# Neurospora crassa COX assembly mitochondrial protein (NCU03135)

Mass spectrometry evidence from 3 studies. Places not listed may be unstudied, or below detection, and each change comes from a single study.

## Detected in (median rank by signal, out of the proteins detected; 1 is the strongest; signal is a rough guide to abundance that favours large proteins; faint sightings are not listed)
  mycelium  rank 1900 of 3600 (1 study)
  cultured cells  rank 1800 of 3200 (2 studies, 1800 to 1900)
  conidia  rank 2200 of 3600 (1 study)